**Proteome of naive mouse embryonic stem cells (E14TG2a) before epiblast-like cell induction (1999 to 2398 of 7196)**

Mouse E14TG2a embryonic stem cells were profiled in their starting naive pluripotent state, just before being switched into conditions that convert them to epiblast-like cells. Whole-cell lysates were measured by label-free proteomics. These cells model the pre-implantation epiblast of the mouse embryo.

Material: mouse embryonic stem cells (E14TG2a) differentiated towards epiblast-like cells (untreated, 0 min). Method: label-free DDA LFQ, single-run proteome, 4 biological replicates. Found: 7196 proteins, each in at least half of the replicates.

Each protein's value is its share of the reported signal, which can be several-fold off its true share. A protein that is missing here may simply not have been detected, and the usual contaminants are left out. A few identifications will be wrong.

| rank | gene | protein name | amount (ppm) |
| --- | --- | --- | --- |
| 1999 | Osgep | tRNA N6-adenosine threonylcarbamoyltransferase | 70 |
| 2000 | Sltm | SAFB-like transcription modulator | 70 |
| 2001 | Tfam | Transcription factor A, mitochondrial | 70 |
| 2002 | Smg1 | Serine/threonine-protein kinase SMG1 | 70 |
| 2003 | Plk1 | Serine/threonine-protein kinase PLK1 | 70 |
| 2004 | Trmt6 | tRNA (adenine(58)-N(1))-methyltransferase non-catalytic subunit TRM6 | 70 |
| 2005 | Zc3h11a | Zinc finger CCCH domain-containing protein 11A | 70 |
| 2006 | Emd | Emerin | 70 |
| 2007 | Chaf1a | Chromatin assembly factor 1 subunit A | 70 |
| 2008 | Coil | Coilin | 70 |
| 2009 | Dpysl2 | Dihydropyrimidinase-related protein 2 | 70 |
| 2010 | Pbrm1 | Protein polybromo-1 | 70 |
| 2011 | Cdc34 | Ubiquitin-conjugating enzyme E2 R1 | 70 |
| 2012 | Eefsec | Selenocysteine-specific elongation factor | 70 |
| 2013 | Asl | Argininosuccinate lyase | 70 |
| 2014 | Exosc8 | Exosome complex component RRP43 | 70 |
| 2015 | Tmx3 | Protein disulfide-isomerase TMX3 | 70 |
| 2016 | Ecpas | Proteasome adapter and scaffold protein ECM29 | 70 |
| 2017 | Pogz | Pogo transposable element with ZNF domain | 69 |
| 2018 | Clec16a | Protein CLEC16A | 69 |
| 2019 | Cops7a | COP9 signalosome complex subunit 7a | 69 |
| 2020 | Rpl37 | Large ribosomal subunit protein eL37 | 69 |
| 2021 | Bud31 | Protein BUD31 homolog | 69 |
| 2022 | Itpr3 | Inositol 1,4,5-trisphosphate-gated calcium channel ITPR3 | 69 |
| 2023 | Lsm3 | U6 snRNA-associated Sm-like protein LSm3 | 69 |
| 2024 | Pdcd4 | Programmed cell death protein 4 | 69 |
| 2025 | Mre11 | Double-strand break repair protein MRE11 | 69 |
| 2026 | Aamp | Angio-associated migratory cell protein | 69 |
| 2027 | Clns1a | Methylosome subunit pICln | 69 |
| 2028 | Maoa | Amine oxidase [flavin-containing] A | 69 |
| 2029 | Aaas | Aladin | 69 |
| 2030 | Exosc7 | Exosome complex exonuclease RRP42 | 69 |
| 2031 | Rbm15 | RNA-binding protein 15 | 69 |
| 2032 | Atp6v1f | V-type proton ATPase subunit F | 68 |
| 2033 | Ylpm1 | YLP motif-containing protein 1 | 68 |
| 2034 | Pkn2 | Serine/threonine-protein kinase N2 | 68 |
| 2035 | Crlf3 | Cytokine receptor-like factor 3 | 68 |
| 2036 | Pus1 | Pseudouridylate synthase 1 homolog | 68 |
| 2037 | Ccs | Copper chaperone for superoxide dismutase | 68 |
| 2038 | Mrps30 | Large ribosomal subunit protein mL65 | 68 |
| 2039 | Nup88 | Nuclear pore complex protein Nup88 | 68 |
| 2040 | Wdr33 | pre-mRNA 3' end processing protein WDR33 | 68 |
| 2041 | Txndc9 | Thioredoxin domain-containing protein 9 | 68 |
| 2042 | Parn | Poly(A)-specific ribonuclease PARN | 68 |
| 2043 | Tomm22 | Mitochondrial import receptor subunit TOM22 homolog | 68 |
| 2044 | Ttc27 | Tetratricopeptide repeat protein 27 | 68 |
| 2045 | Abcd3 | ATP-binding cassette sub-family D member 3 | 67 |
| 2046 | Tmed2 | Transmembrane emp24 domain-containing protein 2 | 67 |
| 2047 | Mta3 | Metastasis-associated protein MTA3 | 67 |
| 2048 | Ptpn2 | Tyrosine-protein phosphatase non-receptor type 2 | 67 |
| 2049 | Ndufv3 | NADH:ubiquinone oxidoreductase core subunit V3 | 67 |
| 2050 | Scamp3 | Secretory carrier-associated membrane protein 3 | 67 |
| 2051 | Fam169a | Soluble lamin-associated protein of 75 kDa | 67 |
| 2052 | Spcs2 | Signal peptidase complex subunit 2 | 67 |
| 2053 | Ubqln4 | Ubiquilin-4 | 67 |
| 2054 | Thoc5 | THO complex subunit 5 homolog | 67 |
| 2055 | Ssu72 | RNA polymerase II subunit A C-terminal domain phosphatase SSU72 | 67 |
| 2056 | Hirip3 | HIRA-interacting protein 3 | 67 |
| 2057 | Nmt2 | Glycylpeptide N-tetradecanoyltransferase 2 | 66 |
| 2058 | Pdcd10 | Programmed cell death protein 10 | 66 |
| 2059 | Niban2 | Protein Niban 2 | 66 |
| 2060 | Txndc12 | Thioredoxin domain-containing protein 12 | 66 |
| 2061 | Orc2 | Origin recognition complex subunit 2 | 66 |
| 2062 | Nnt | NAD(P) transhydrogenase, mitochondrial | 66 |
| 2063 | Qrsl1 | Glutamyl-tRNA(Gln) amidotransferase subunit A, mitochondrial | 66 |
| 2064 | Atp13a1 | Endoplasmic reticulum transmembrane helix translocase | 66 |
| 2065 | Gm10324 |  | 66 |
| 2066 | Scp2 | Sterol carrier protein 2 | 66 |
| 2067 | Cenpf | Centromere protein F | 66 |
| 2068 | Tra2a | Transformer-2 protein homolog alpha | 65 |
| 2069 | Polr2c | DNA-directed RNA polymerase II subunit RPB3 | 65 |
| 2070 | Utp3 | Something about silencing protein 10 | 65 |
| 2071 | Rtf1 | RNA polymerase-associated protein RTF1 homolog | 65 |
| 2072 | Nmral1 | NmrA-like family domain-containing protein 1 | 65 |
| 2073 | Scaf8 | SR-related and CTD-associated factor 8 | 65 |
| 2074 | Pmm1 | Phosphomannomutase 1 | 65 |
| 2075 | Asah1 | Acid ceramidase | 65 |
| 2076 | Add1 | Alpha-adducin | 65 |
| 2077 | Fam136a | Protein FAM136A | 65 |
| 2078 | Uba1y | Ubiquitin-like modifier-activating enzyme 1 Y | 65 |
| 2079 | Cwc15 | Spliceosome-associated protein CWC15 homolog | 65 |
| 2080 | Aars2 | Alanine--tRNA ligase, mitochondrial | 65 |
| 2081 | Prps1l1 | ribose-phosphate diphosphokinase | 65 |
| 2082 | Gtf2f1 | General transcription factor IIF subunit 1 | 65 |
| 2083 | Vapb | Vesicle-associated membrane protein-associated protein B | 65 |
| 2084 | Mri1 | Methylthioribose-1-phosphate isomerase | 64 |
| 2085 | Aim2 | Interferon-inducible protein AIM2 | 64 |
| 2086 | Cops8 | COP9 signalosome complex subunit 8 | 64 |
| 2087 | Atad2b | ATPase family, AAA domain containing 2B | 64 |
| 2088 | Lin7c | Protein lin-7 homolog C | 64 |
| 2089 | Phpt1 | 14 kDa phosphohistidine phosphatase | 64 |
| 2090 | Poglut1 | Protein O-glucosyltransferase 1 | 64 |
| 2091 | Anapc1 | Anaphase-promoting complex subunit 1 | 64 |
| 2092 | Ndufa5 | NADH dehydrogenase [ubiquinone] 1 alpha subcomplex subunit 5 | 64 |
| 2093 | Lamp2 | Lysosome-associated membrane glycoprotein 2 | 64 |
| 2094 | Arih2 | E3 ubiquitin-protein ligase ARIH2 | 64 |
| 2095 | Parg | Poly(ADP-ribose) glycohydrolase | 64 |
| 2096 | Upf2 | Regulator of nonsense transcripts 2 | 64 |
| 2097 | Diaph2 | Protein diaphanous homolog 2 | 63 |
| 2098 | Rars2 | Probable arginine--tRNA ligase, mitochondrial | 63 |
| 2099 | Abi1 | Abl interactor 1 | 63 |
| 2100 | Cnot2 | CCR4-NOT transcription complex subunit 2 | 63 |
| 2101 | Aldh3a2 | Aldehyde dehydrogenase family 3 member A2 | 63 |
| 2102 | Ubqln2 | Ubiquilin-2 | 63 |
| 2103 | Rps29 | Small ribosomal subunit protein uS14 | 63 |
| 2104 | Eny2 | Transcription and mRNA export factor ENY2 | 63 |
| 2105 | Imp4 | U3 small nucleolar ribonucleoprotein protein IMP4 | 63 |
| 2106 | Myo1c | Unconventional myosin-Ic | 63 |
| 2107 | Sec22b | Vesicle-trafficking protein SEC22b | 63 |
| 2108 | Faf2 | FAS-associated factor 2 | 63 |
| 2109 | Abr | Active breakpoint cluster region-related protein | 63 |
| 2110 | Prp4k | Serine/threonine-protein kinase PRP4 homolog | 63 |
| 2111 | Cnot3 | CCR4-NOT transcription complex subunit 3 | 63 |
| 2112 | Map2k3 | Dual specificity mitogen-activated protein kinase kinase 3 | 63 |
| 2113 | Rabgap1 | Rab GTPase-activating protein 1 | 63 |
| 2114 | Prkar2a | cAMP-dependent protein kinase type II-alpha regulatory subunit | 63 |
| 2115 | Terf1 | Telomeric repeat-binding factor 1 | 63 |
| 2116 | Man2a1 | Alpha-mannosidase 2 | 63 |
| 2117 | Dnaja3 | DnaJ homolog subfamily A member 3, mitochondrial | 62 |
| 2118 | Pigs | GPI-anchor transamidase component PIGS | 62 |
| 2119 | Mrps23 | Small ribosomal subunit protein mS23 | 62 |
| 2120 | Clasp2 | CLIP-associating protein 2 | 62 |
| 2121 | Plxnb2 | Plexin-B2 | 62 |
| 2122 | Mical1 | [F-actin]-monooxygenase MICAL1 | 62 |
| 2123 | Mfn1 | Mitofusin-1 | 62 |
| 2124 | Czib | CXXC motif containing zinc binding protein | 62 |
| 2125 | Rbm6 | RNA binding motif protein 6 | 62 |
| 2126 | Hacd2 | Very-long-chain (3R)-3-hydroxyacyl-CoA dehydratase 2 | 62 |
| 2127 | Hip1 | Huntingtin-interacting protein 1 | 62 |
| 2128 | Orc4 | Origin recognition complex subunit 4 | 62 |
| 2129 | Tm9sf4 | Transmembrane 9 superfamily member 4 | 62 |
| 2130 | Nit1 | Deaminated glutathione amidase | 62 |
| 2131 | Srp14 | Signal recognition particle 14 kDa protein | 62 |
| 2132 | Spryd4 | SPRY domain-containing protein 4 | 62 |
| 2133 | Otud4 | OTU domain-containing protein 4 | 62 |
| 2134 | Ap1m1 | AP-1 complex subunit mu-1 | 62 |
| 2135 | Ubxn4 | UBX domain-containing protein 4 | 62 |
| 2136 | Arl3 | ADP-ribosylation factor-like protein 3 | 62 |
| 2137 | Zfhx3 | Zinc finger homeobox protein 3 | 61 |
| 2138 | Itpk1 | Inositol-tetrakisphosphate 1-kinase | 61 |
| 2139 | Orc5 | Origin recognition complex subunit 5 | 61 |
| 2140 | Pgrmc1 | Membrane-associated progesterone receptor component 1 | 61 |
| 2141 | Lcmt2 | tRNA wybutosine-synthesizing protein 4 | 61 |
| 2142 | Gsto1 | Glutathione S-transferase omega-1 | 61 |
| 2143 | Ubl7 | Ubiquitin-like protein 7 | 61 |
| 2144 | Cdc16 | Cell division cycle protein 16 homolog | 61 |
| 2145 | Nipsnap3b | Protein NipSnap homolog 3B | 61 |
| 2146 | Ist1 | IST1 homolog | 61 |
| 2147 | Usp8 | Ubiquitin carboxyl-terminal hydrolase 8 | 61 |
| 2148 | Rbx1 | E3 ubiquitin-protein ligase RBX1 | 61 |
| 2149 | Mrpl46 | Large ribosomal subunit protein mL46 | 61 |
| 2150 | Ints9 | Integrator complex subunit 9 | 60 |
| 2151 | Gbf1 | Golgi-specific brefeldin A-resistance guanine nucleotide exchange factor 1 | 60 |
| 2152 | Ccnk | Cyclin-K | 60 |
| 2153 | Isg20l2 | Interferon-stimulated 20 kDa exonuclease-like 2 | 60 |
| 2154 | Hexa | Beta-hexosaminidase subunit alpha | 60 |
| 2155 | Arl8a | ADP-ribosylation factor-like protein 8A | 60 |
| 2156 | Stk38 | Serine/threonine-protein kinase 38 | 60 |
| 2157 | Mtr | Methionine synthase | 60 |
| 2158 | Hsd17b11 | Estradiol 17-beta-dehydrogenase 11 | 60 |
| 2159 | Cdc40 | Pre-mRNA-processing factor 17 | 60 |
| 2160 | Hpf1 | Histone PARylation factor 1 | 60 |
| 2161 | Tnpo2 | Transportin-2 | 60 |
| 2162 | Pcmt1 | Protein-L-isoaspartate(D-aspartate) O-methyltransferase | 60 |
| 2163 | Aarsd1 | Alanyl-tRNA editing protein Aarsd1 | 60 |
| 2164 | Uqcrh | Cytochrome b-c1 complex subunit 6, mitochondrial | 60 |
| 2165 | Zmym1 | Zinc finger, MYM domain containing 1 | 60 |
| 2166 | Crip1 | Cysteine-rich protein 1 | 60 |
| 2167 | Chchd4 | Mitochondrial intermembrane space import and assembly protein 40 | 60 |
| 2168 | Abcb7 | Iron-sulfur clusters transporter ABCB7, mitochondrial | 60 |
| 2169 | Thoc3 | THO complex subunit 3 | 60 |
| 2170 | Pak4 | Serine/threonine-protein kinase PAK 4 | 60 |
| 2171 | Apool | MICOS complex subunit Mic27 | 60 |
| 2172 | Gfm2 | Ribosome-releasing factor 2, mitochondrial | 60 |
| 2173 | Eif2s3y | Eukaryotic translation initiation factor 2 subunit 3, Y-linked | 60 |
| 2174 | Tmed9 | Transmembrane emp24 domain-containing protein 9 | 60 |
| 2175 | Ccdc25 | Coiled-coil domain-containing protein 25 | 59 |
| 2176 | Hgs | Hepatocyte growth factor-regulated tyrosine kinase substrate | 59 |
| 2177 | Pdhx | Pyruvate dehydrogenase protein X component, mitochondrial | 59 |
| 2178 | Vps54 | Vacuolar protein sorting-associated protein 54 | 59 |
| 2179 | Hpcal1 | Hippocalcin-like protein 1 | 59 |
| 2180 | Cwc27 | Spliceosome-associated protein CWC27 homolog | 59 |
| 2181 | Mettl16 | RNA N(6)-adenosine-methyltransferase METTL16 | 59 |
| 2182 | Ergic1 | Endoplasmic reticulum-Golgi intermediate compartment protein 1 | 59 |
| 2183 | Usp19 | Ubiquitin carboxyl-terminal hydrolase 19 | 59 |
| 2184 | Chaf1b | Chromatin assembly factor 1 subunit B | 59 |
| 2185 | Galk2 | N-acetylgalactosamine kinase | 59 |
| 2186 | Ppil4 | Peptidyl-prolyl cis-trans isomerase-like 4 | 59 |
| 2187 | Copz1 | Coatomer subunit zeta-1 | 59 |
| 2188 | Acsl1 | Long-chain-fatty-acid--CoA ligase 1 | 59 |
| 2189 | Cox7a2l | Cytochrome c oxidase subunit 7A2-like, mitochondrial | 59 |
| 2190 | Pno1 | RNA-binding protein PNO1 | 59 |
| 2191 | Nelfa | Negative elongation factor A | 59 |
| 2192 | Spag7 | Sperm-associated antigen 7 | 59 |
| 2193 | Apeh | Acylamino-acid-releasing enzyme | 59 |
| 2194 | Chmp2a | Charged multivesicular body protein 2a | 59 |
| 2195 | Wtap | Pre-mRNA-splicing regulator WTAP | 59 |
| 2196 | Pnkp | Bifunctional polynucleotide phosphatase/kinase | 59 |
| 2197 | Mrpl13 | Large ribosomal subunit protein uL13m | 58 |
| 2198 | Crk | Adapter molecule crk | 58 |
| 2199 | Ero1a | ERO1-like protein alpha | 58 |
| 2200 | Gnl1 | Guanine nucleotide-binding protein-like 1 | 58 |
| 2201 | Arhgef1 | Rho guanine nucleotide exchange factor 1 | 58 |
| 2202 | Tmod3 | Tropomodulin-3 | 58 |
| 2203 | Tbl2 | Transducin beta-like protein 2 | 58 |
| 2204 | Lnpep | Leucyl-cystinyl aminopeptidase | 58 |
| 2205 | Ep400 | E1A-binding protein p400 | 58 |
| 2206 | Ankfy1 | Rabankyrin-5 | 58 |
| 2207 | Tm9sf2 | Transmembrane 9 superfamily member 2 | 58 |
| 2208 | Qtrt1 | Queuine tRNA-ribosyltransferase catalytic subunit 1 | 58 |
| 2209 | Hmgcl | Hydroxymethylglutaryl-CoA lyase, mitochondrial | 58 |
| 2210 | Anxa5 | Annexin A5 | 58 |
| 2211 | Enoph1 | Enolase-phosphatase E1 | 58 |
| 2212 | Gtf2b | Transcription initiation factor IIB | 58 |
| 2213 | Pir | Pirin | 58 |
| 2214 | Pcca | Propionyl-CoA carboxylase alpha chain, mitochondrial | 58 |
| 2215 | Tamm41 | Phosphatidate cytidylyltransferase, mitochondrial | 57 |
| 2216 | Kank2 | KN motif and ankyrin repeat domain-containing protein 2 | 57 |
| 2217 | Tmx2 | Thioredoxin-related transmembrane protein 2 | 57 |
| 2218 | Ifitm2 | Interferon-induced transmembrane protein 2 | 57 |
| 2219 | Maged1 | Melanoma-associated antigen D1 | 57 |
| 2220 | Lsm14a | Protein LSM14 homolog A | 57 |
| 2221 | Clpb | Mitochondrial disaggregase | 57 |
| 2222 | Gls | Glutaminase kidney isoform, mitochondrial | 57 |
| 2223 | Acss1 | Acetyl-coenzyme A synthetase 2-like, mitochondrial | 57 |
| 2224 | Asph | Aspartyl/asparaginyl beta-hydroxylase | 57 |
| 2225 | Zwilch | Protein zwilch homolog | 57 |
| 2226 | Taf6 | Transcription initiation factor TFIID subunit 6 | 57 |
| 2227 | Niban1 | Protein Niban 1 | 57 |
| 2228 | Mfge8 | Lactadherin | 57 |
| 2229 | Dynlt1 | Dynein light chain Tctex-type 1 | 57 |
| 2230 | Fip1l1 | Pre-mRNA 3'-end-processing factor FIP1 | 57 |
| 2231 | Ap3m1 | AP-3 complex subunit mu-1 | 57 |
| 2232 | Espl1 | Separin | 57 |
| 2233 | Tcea3 | Transcription elongation factor A protein 3 | 57 |
| 2234 | Cdv3 | Protein CDV3 | 57 |
| 2235 | Rtn3 | Reticulon-3 | 57 |
| 2236 | Trmt2a | tRNA (uracil-5-)-methyltransferase homolog A | 56 |
| 2237 | Ppif | Peptidyl-prolyl cis-trans isomerase F, mitochondrial | 56 |
| 2238 | Sfr1 | Swi5-dependent recombination DNA repair protein 1 homolog | 56 |
| 2239 | Hmox2 | Heme oxygenase 2 | 56 |
| 2240 | Zc3h14 | Zinc finger CCCH domain-containing protein 14 | 56 |
| 2241 | Ddx41 | Probable ATP-dependent RNA helicase DDX41 | 56 |
| 2242 | Uck2 | Uridine-cytidine kinase 2 | 56 |
| 2243 | Gmppb | Mannose-1-phosphate guanylyltransferase catalytic subunit beta | 56 |
| 2244 | Cpsf7 | Cleavage and polyadenylation specificity factor subunit 7 | 56 |
| 2245 | Hnrnph2 | Heterogeneous nuclear ribonucleoprotein H2 | 56 |
| 2246 | Nup58 | Nucleoporin p58/p45 | 56 |
| 2247 | Fbxo15 | F-box only protein 15 | 56 |
| 2248 | Sf3b4 | Splicing factor 3B subunit 4 | 56 |
| 2249 | Ngdn | Neuroguidin | 56 |
| 2250 | Kif20b | Kinesin-like protein KIF20B | 56 |
| 2251 | Hnrnph3 | Heterogeneous nuclear ribonucleoprotein H3 | 56 |
| 2252 | Rbbp6 | E3 ubiquitin-protein ligase RBBP6 | 56 |
| 2253 | Mrps7 | Small ribosomal subunit protein uS7m | 56 |
| 2254 | Nid2 | Nidogen-2 | 56 |
| 2255 | Syne2 | Nesprin-2 | 55 |
| 2256 | Ccdc12 | Coiled-coil domain-containing protein 12 | 55 |
| 2257 | Kif23 | Kinesin-like protein KIF23 | 55 |
| 2258 | Phf11 | PHD finger protein 11 | 55 |
| 2259 | Tfip11 | Tuftelin-interacting protein 11 | 55 |
| 2260 | Chchd10 | Coiled-coil-helix-coiled-coil-helix domain containing 10 | 55 |
| 2261 | Fads2 | Acyl-CoA 6-desaturase | 55 |
| 2262 | Gnl3l | Guanine nucleotide-binding protein-like 3-like protein | 55 |
| 2263 | Acsl3 | Fatty acid CoA ligase Acsl3 | 55 |
| 2264 | Sfxn1 | Sideroflexin-1 | 55 |
| 2265 | Ascc3 | Activating signal cointegrator 1 complex subunit 3 | 55 |
| 2266 | Mcm10 | Protein MCM10 homolog | 55 |
| 2267 | Lss | Lanosterol synthase | 55 |
| 2268 | Sde2 | Splicing regulator SDE2 | 55 |
| 2269 | Cryzl1 | Quinone oxidoreductase-like protein 1 | 55 |
| 2270 | Mpp7 | MAGUK p55 subfamily member 7 | 55 |
| 2271 | Tp53bp1 | TP53-binding protein 1 | 55 |
| 2272 | Mrpl19 | Large ribosomal subunit protein bL19m | 55 |
| 2273 | Tubg1/Tubg2 | Tubulin gamma-1 chain | 55 |
| 2274 | Naa35 | N-alpha-acetyltransferase 35, NatC auxiliary subunit | 54 |
| 2275 | Exosc5 | Exosome complex component RRP46 | 54 |
| 2276 | Amdhd2 | N-acetylglucosamine-6-phosphate deacetylase | 54 |
| 2277 | Rnf40 | E3 ubiquitin-protein ligase BRE1B | 54 |
| 2278 | Usp28 | Ubiquitin carboxyl-terminal hydrolase 28 | 54 |
| 2279 | Ercc6l | DNA excision repair protein ERCC-6-like | 54 |
| 2280 | Dhx38 | Pre-mRNA-splicing factor ATP-dependent RNA helicase PRP16 | 54 |
| 2281 | Ndc1 | Nucleoporin NDC1 | 54 |
| 2282 | Tmem214 | Transmembrane protein 214 | 54 |
| 2283 | Dapk1 | Death-associated protein kinase 1 | 54 |
| 2284 | Ciao1 | Probable cytosolic iron-sulfur protein assembly protein CIAO1 | 54 |
| 2285 | Zc3h18 | Zinc finger CCCH domain-containing protein 18 | 54 |
| 2286 | Nelfcd | Negative elongation factor D | 54 |
| 2287 | Yars2 | Tyrosine--tRNA ligase, mitochondrial | 54 |
| 2288 | Dpp4 | Dipeptidyl peptidase 4 | 54 |
| 2289 | Setx | Probable helicase senataxin | 54 |
| 2290 | Rab35 | Ras-related protein Rab-35 | 54 |
| 2291 | Nubp1 | Cytosolic Fe-S cluster assembly factor NUBP1 | 54 |
| 2292 | Wbp2 | WW domain-binding protein 2 | 54 |
| 2293 | Abracl | Costars family protein ABRACL | 54 |
| 2294 | Sptlc2 | Serine palmitoyltransferase 2 | 54 |
| 2295 | Ccnt1 | Cyclin-T1 | 53 |
| 2296 | Hibadh | 3-hydroxyisobutyrate dehydrogenase, mitochondrial | 53 |
| 2297 | Mphosph8 | M-phase phosphoprotein 8 | 53 |
| 2298 | IntS13 | Integrator complex subunit 13 | 53 |
| 2299 | P4ha1 | Prolyl 4-hydroxylase subunit alpha-1 | 53 |
| 2300 | Ppcs | Phosphopantothenate--cysteine ligase | 53 |
| 2301 | Ppil2 | RING-type E3 ubiquitin-protein ligase PPIL2 | 53 |
| 2302 | Fbxo30 | F-box only protein 30 | 53 |
| 2303 | Crebbp | Histone lysine acetyltransferase CREBBP | 53 |
| 2304 | Dr1 | Protein Dr1 | 53 |
| 2305 | Coro7 | Coronin-7 | 53 |
| 2306 | Myo1d | Unconventional myosin-Id | 53 |
| 2307 | Ahcyl1 | S-adenosylhomocysteine hydrolase-like protein 1 | 53 |
| 2308 | Qtrt2 | Queuine tRNA-ribosyltransferase accessory subunit 2 | 53 |
| 2309 | Ugp2 | UTP--glucose-1-phosphate uridylyltransferase | 53 |
| 2310 | Usp24 | Ubiquitin carboxyl-terminal hydrolase 24 | 53 |
| 2311 | Mcts1 | Malignant T-cell-amplified sequence 1 | 53 |
| 2312 | Exosc2 | Exosome complex component RRP4 | 53 |
| 2313 | Hbs1l | HBS1-like protein | 53 |
| 2314 | Ttf2 | Transcription termination factor 2 | 53 |
| 2315 | Sacm1l | Phosphatidylinositol-3-phosphatase SAC1 | 53 |
| 2316 | Acadsb | Short/branched chain specific acyl-CoA dehydrogenase, mitochondrial | 53 |
| 2317 | Fam114a2 | Protein FAM114A2 | 53 |
| 2318 | Rhot1 | Mitochondrial Rho GTPase 1 | 52 |
| 2319 | Mpdu1 | Mannose-P-dolichol utilization defect 1 protein | 52 |
| 2320 | Gtse1 | G2 and S phase-expressed protein 1 | 52 |
| 2321 | Ndufa12 | NADH dehydrogenase [ubiquinone] 1 alpha subcomplex subunit 12 | 52 |
| 2322 | Tk1 | Thymidine kinase, cytosolic | 52 |
| 2323 | Golga4 | Golgin subfamily A member 4 | 52 |
| 2324 | Ube3c | Ubiquitin-protein ligase E3C | 52 |
| 2325 | Ttk | Dual specificity protein kinase TTK | 52 |
| 2326 | Alg2 | Alpha-1,3/1,6-mannosyltransferase ALG2 | 52 |
| 2327 | Nadk2 | NAD kinase 2, mitochondrial | 52 |
| 2328 | Atm | Serine-protein kinase ATM | 52 |
| 2329 | Lpcat1 | Lysophosphatidylcholine acyltransferase 1 | 52 |
| 2330 | Hmox1 | Heme oxygenase 1 | 52 |
| 2331 | Klhl22 | Kelch-like protein 22 | 52 |
| 2332 | Cog5 | Conserved oligomeric Golgi complex subunit 5 | 52 |
| 2333 | Ppig | Peptidyl-prolyl cis-trans isomerase G | 52 |
| 2334 | Ncor1 | Nuclear receptor corepressor 1 | 52 |
| 2335 | Pdcd6 | Programmed cell death protein 6 | 52 |
| 2336 | Tars2 | Threonine--tRNA ligase, mitochondrial | 52 |
| 2337 | Dna2 | DNA replication ATP-dependent helicase/nuclease DNA2 | 52 |
| 2338 | Hypk | Huntingtin-interacting protein K | 52 |
| 2339 | Plcg1 | 1-phosphatidylinositol 4,5-bisphosphate phosphodiesterase gamma-1 | 52 |
| 2340 | Leo1 | RNA polymerase-associated protein LEO1 | 52 |
| 2341 | Basp1 | Brain acid soluble protein 1 | 52 |
| 2342 | Anapc5 | Anaphase-promoting complex subunit 5 | 52 |
| 2343 | Hmgb3 | High mobility group protein B3 | 52 |
| 2344 | Ppp6c | Serine/threonine-protein phosphatase 6 catalytic subunit | 51 |
| 2345 | Nubp2 | Cytosolic Fe-S cluster assembly factor NUBP2 | 51 |
| 2346 | Cdk9 | Cyclin-dependent kinase 9 | 51 |
| 2347 | Txlng | Gamma-taxilin | 51 |
| 2348 | Fgd1 | FYVE, RhoGEF and PH domain-containing protein 1 | 51 |
| 2349 | Zc3h7b | Zinc finger CCCH type containing 7B | 51 |
| 2350 | Carnmt1 | Carnosine N-methyltransferase | 51 |
| 2351 | Ptbp2 | Polypyrimidine tract-binding protein 2 | 51 |
| 2352 | Lancl1 | Glutathione S-transferase LANCL1 | 51 |
| 2353 | Cox17 | Cytochrome c oxidase copper chaperone | 51 |
| 2354 | Ppp1r2 | Protein phosphatase inhibitor 2 | 51 |
| 2355 | Mccc1 | Methylcrotonoyl-CoA carboxylase subunit alpha, mitochondrial | 51 |
| 2356 | Gipc1 | PDZ domain-containing protein GIPC1 | 51 |
| 2357 | Ndufs7 | NADH dehydrogenase [ubiquinone] iron-sulfur protein 7, mitochondrial | 51 |
| 2358 | Pipox | Peroxisomal sarcosine oxidase | 51 |
| 2359 | Slc4a1ap | Solute carrier family 4 (anion exchanger), member 1, adaptor protein | 51 |
| 2360 | Surf4 | Surfeit locus protein 4 | 51 |
| 2361 | Cyb5r1 | NADH-cytochrome b5 reductase 1 | 51 |
| 2362 | Relch | RAB11-binding protein RELCH | 51 |
| 2363 | Tet2 | Methylcytosine dioxygenase TET2 | 51 |
| 2364 | Tut1 | Speckle targeted PIP5K1A-regulated poly(A) polymerase | 51 |
| 2365 | Cd81 | CD81 antigen | 51 |
| 2366 | Serpinb1a | Leukocyte elastase inhibitor A | 51 |
| 2367 | Mrpl1 | Large ribosomal subunit protein uL1m | 51 |
| 2368 | Ppie | Peptidyl-prolyl cis-trans isomerase E | 51 |
| 2369 | Utp11 | Probable U3 small nucleolar RNA-associated protein 11 | 50 |
| 2370 | Rbbp5 | Retinoblastoma-binding protein 5 | 50 |
| 2371 | Kri1 | Protein KRI1 homolog | 50 |
| 2372 | Tmed7 | Transmembrane emp24 domain-containing protein 7 | 50 |
| 2373 | Exosc3 | Exosome complex component RRP40 | 50 |
| 2374 | Polr2g | DNA-directed RNA polymerase II subunit RPB7 | 50 |
| 2375 | Epb41l1 | Erythrocyte membrane protein band 4.1 like 1 | 50 |
| 2376 | Ndufa7 | NADH dehydrogenase [ubiquinone] 1 alpha subcomplex subunit 7 | 50 |
| 2377 | Bag1 | BAG family molecular chaperone regulator 1 | 50 |
| 2378 | Eif4e2 | Eukaryotic translation initiation factor 4E type 2 | 50 |
| 2379 | Chmp1a | Charged multivesicular body protein 1a | 50 |
| 2380 | Fnbp1 | Formin-binding protein 1 | 50 |
| 2381 | Armc6 | Armadillo repeat-containing protein 6 | 50 |
| 2382 | Tle4 | Transducin-like enhancer protein 4 | 50 |
| 2383 | Drap1 | Dr1-associated corepressor | 50 |
| 2384 | Obsl1 | Obscurin-like protein 1 | 50 |
| 2385 | Plp2 | Proteolipid protein 2 | 50 |
| 2386 | Impdh1 | Inosine-5'-monophosphate dehydrogenase 1 | 50 |
| 2387 | Cdk5rap3 | CDK5 regulatory subunit-associated protein 3 | 50 |
| 2388 | Ankrd28 | Serine/threonine-protein phosphatase 6 regulatory ankyrin repeat subunit A | 50 |
| 2389 | Prkdc | DNA-dependent protein kinase catalytic subunit | 50 |
| 2390 | Nedd4l | E3 ubiquitin-protein ligase NEDD4-like | 50 |
| 2391 | Pitpna | Phosphatidylinositol transfer protein alpha isoform | 50 |
| 2392 | Haus6 | HAUS augmin-like complex, subunit 6 | 50 |
| 2393 | Ppme1 | Protein phosphatase methylesterase 1 | 50 |
| 2394 | Exosc6 | Exosome complex component MTR3 | 50 |
| 2395 | Washc2 | WASH complex subunit 2 | 50 |
| 2396 | Usp47 | Ubiquitin carboxyl-terminal hydrolase 47 | 50 |
| 2397 | Mapk15 | Mitogen-activated protein kinase 15 | 50 |
| 2398 | Gtf3c4 | General transcription factor 3C polypeptide 4 | 50 |